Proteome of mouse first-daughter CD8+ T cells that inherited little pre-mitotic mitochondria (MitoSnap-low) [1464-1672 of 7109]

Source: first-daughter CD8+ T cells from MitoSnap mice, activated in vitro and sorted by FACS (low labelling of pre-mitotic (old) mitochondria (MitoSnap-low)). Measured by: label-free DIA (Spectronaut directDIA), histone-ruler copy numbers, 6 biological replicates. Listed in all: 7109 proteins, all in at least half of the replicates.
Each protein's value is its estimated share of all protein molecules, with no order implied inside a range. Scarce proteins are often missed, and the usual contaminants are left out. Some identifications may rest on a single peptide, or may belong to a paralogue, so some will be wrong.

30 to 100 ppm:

| gene | accession |
| --- | --- |
| Aacs | Q9D2R0 |
| Aarsd1 | Q3THG9 |
| Acadm | P45952 |
| Acads | Q07417 |
| Acadvl | P50544 |
| Acot9 | Q9R0X4 |
| Acsl5 | Q8JZR0 |
| Aifm1 | Q9Z0X1 |
| Aldoc | P05063 |
| Ap1b1 | O35643 |
| Ap3m1 | Q9JKC8 |
| Arrb2 | Q91YI4 |
| Asl | Q91YI0 |
| Atad3a | Q925I1 |
| Atl3 | Q91YH5 |
| Atp5mj | P56379 |
| Atp6v1g1 | Q9CR51 |
| Atxn10 | P28658 |
| B4galt5 | Q9JMK0 |
| Bag6 | Q9Z1R2 |
| Bola1 | Q9D8S9 |
| Cd2bp2 | Q9CWK3 |
| Cdc23 | Q8BGZ4 |
| Celf2 | Q9Z0H4 |
| Chchd3 | Q9CRB9 |
| Cherp | Q8CGZ0 |
| Cnn3 | Q9DAW9 |
| Cnp | P16330 |
| Cops6 | O88545 |
| Coro1b | Q9WUM3 |
| Cpsf2 | O35218 |
| Cstf1 | Q99LC2 |
| Ctnnbl1 | Q9CWL8 |
| Ctsz | Q9WUU7 |
| Cyp51a1 | Q8K0C4 |
| Dcaf13 | Q6PAC3 |
| Dctpp1 | Q9QY93 |
| Ddx51 | Q6P9R1 |
| Dlat | Q8BMF4 |
| Dnm1l | Q8K1M6 |
| Dock2 | Q8C3J5 |
| Dync1li1 | Q8R1Q8 |
| Ecpas | Q6PDI5 |
| Eed | Q921E6 |
| Eefsec | Q9JHW4 |
| Eif2b5 | Q8CHW4 |
| Elac2 | Q80Y81 |
| Exosc5 | Q9CRA8 |
| Faf2 | Q3TDN2 |
| Fam50a | Q9WV03 |
| Fam98a | Q3TJZ6 |
| Fam98b | Q80VD1 |
| Far1 | Q922J9 |
| Fxr1 | Q61584 |
| Gatad2a | Q8CHY6 |
| Gatad2b | Q8VHR5 |
| Gltp | Q9JL62 |
| Glyr1 | Q922P9 |
| Gm2a | Q60648 |
| Gnai3 | Q9DC51 |
| Gnb1 | P62874 |
| Golt1b | Q9CR60 |
| Gstt3 | Q99L20 |
| Gtf2e2 | Q9D902 |
| Gtf2f1 | Q3THK3 |
| Gtpbp1 | O08582 |
| Gzmc | P08882 |
| Hells | Q60848 |
| Hibch | Q8QZS1 |
| Hnrnph2 | P70333 |
| Hspa1l | P16627 |
| Iah1 | Q9DB29 |
| Ifi35 | Q9D8C4 |
| Ik | Q9Z1M8 |
| Il2ra | P01590 |
| Impdh1 | P50096 |
| Ipo4 | Q8VI75 |
| Jpt2 | Q6PGH2 |
| Junb | P09450 |
| Kpna4 | O35343 |
| Lamtor5 | Q9D1L9 |
| Lman1 | Q9D0F3 |
| Lnpep | Q8C129 |
| Lpxn | Q99N69 |
| Luc7l3 | Q5SUF2 |
| Mak16 | Q8BGS0 |
| Mat2b | Q99LB6 |
| Mcmbp | Q8R3C0 |
| Mdp1 | Q9D967 |
| Mesd | Q9ERE7 |
| Metap2 | O08663 |
| Mettl1 | Q9Z120 |
| Mix23 | Q8R3Q6 |
| Mphosph10 | Q810V0 |
| Mrpl11 | Q9CQF0 |
| Mrpl14 | Q9D1I6 |
| Mrpl24 | Q9CQ06 |
| Mrpl46 | Q9EQI8 |
| Mrps22 | Q9CXW2 |
| Mrps34 | Q9JIK9 |
| Msh6 | P54276 |
| Mt1 | P02802 |
| Naa20 | P61600 |
| Naa25 | Q8BWZ3 |
| Ncbp1 | Q3UYV9 |
| Ndufa10 | Q99LC3 |
| Ndufa2 | Q9CQ75 |
| Ndufa7 | Q9Z1P6 |
| Ndufs2 | Q91WD5 |
| Ndufs3 | Q9DCT2 |
| Ndufv1 | Q91YT0 |
| Nif3l1 | Q9EQ80 |
| Nit2 | Q9JHW2 |
| Noc4l | Q8BHY2 |
| Nol11 | Q8BJW5 |
| Nol12 | Q8BG17 |
| Nop14 | Q8R3N1 |
| Npepps | Q11011 |
| Nsa2 | Q9CR47 |
| Nubp1 | Q9R060 |
| Nubp2 | Q9R061 |
| Nup107 | Q8BH74 |
| Nup210 | Q9QY81 |
| Nup43 | P59235 |
| Ociad1 | Q9CRD0 |
| Ogfr | Q99PG2 |
| Parp9 | Q8CAS9 |
| Parvg | Q9ERD8 |
| Pds5a | Q6A026 |
| Phf6 | Q9D4J7 |
| Pitrm1 | Q8K411 |
| Plin3 | Q9DBG5 |
| Pnkp | Q9JLV6 |
| Pnn | O35691 |
| Pold1 | P52431 |
| Pold2 | O35654 |
| Polr2b | Q8CFI7 |
| Polr2g | P62488 |
| Ppil3 | Q9D6L8 |
| Ppp1r14b | Q62084 |
| Ppp4r2 | Q0VGB7 |
| Prim2 | P33610 |
| Prpf4 | Q9DAW6 |
| Prps2 | Q9CS42 |
| Prpsap1 | Q9D0M1 |
| Psmg4 | P0C7N9 |
| Ptk2b | Q9QVP9 |
| Pus1 | Q9WU56 |
| Pus7 | Q91VU7 |
| Pwp1 | Q99LL5 |
| Pycr3 | Q9DCC4 |
| Pygb | Q8CI94 |
| Ramac | Q9CQY2 |
| Ranbp2 | Q9ERU9 |
| Rcl1 | Q9JJT0 |
| Rdh11 | Q9QYF1 |
| Rel | P15307 |
| Rnaseh2a | Q9CWY8 |
| Rnaseh2b | Q80ZV0 |
| Rwdd4 | Q9CPR1 |
| Safb | D3YXK2 |
| Sart3 | Q9JLI8 |
| Sec23a | Q01405 |
| Selenoh | Q3UQA7 |
| Sephs1 | Q8BH69 |
| Sf3a2 | Q62203 |
| Sh2d1a | O88890 |
| Sh3bp1 | P55194 |
| Slc25a12 | Q8BH59 |
| Slirp | Q9D8T7 |
| Smarcc1 | P97496 |
| Sp100 | O35892 |
| Sra1 | Q80VJ2 |
| Srpra | Q9DBG7 |
| Srrm2 | Q8BTI8 |
| Ssu72 | Q9CY97 |
| Stk4 | Q9JI11 |
| Stt3a | P46978 |
| Tcerg1 | Q8CGF7 |
| Tiprl | Q8BH58 |
| Tmco1 | Q921L3 |
| Tmem167a | Q9CR64 |
| Tmem33 | Q9CR67 |
| Tmx1 | Q8VBT0 |
| Top2b | Q64511 |
| Trip13 | Q3UA06 |
| Tsr1 | Q5SWD9 |
| Ttll12 | Q3UDE2 |
| Txn2 | P97493 |
| Tyms | P07607 |
| Ubap2 | Q91VX2 |
| Ubl5 | Q9EPV8 |
| Ufc1 | Q9CR09 |
| Ufd1 | P70362 |
| Uggt1 | Q6P5E4 |
| Usp7 | Q6A4J8 |
| Utp3 | Q9JI13 |
| Vav1 | P27870 |
| Vma22 | Q8VE99 |
| Wdr18 | Q4VBE8 |
| Wdr46 | Q9Z0H1 |
| Wdr74 | Q8VCG3 |
| Wdr75 | Q3U821 |
| Xrcc5 | P27641 |
| Xrcc6 | P23475 |
| Zc3h11a | Q6NZF1 |
| Znf207 | Q9JMD0 |
| Znf593 | Q9DB42 |
| Zyx | Q62523 |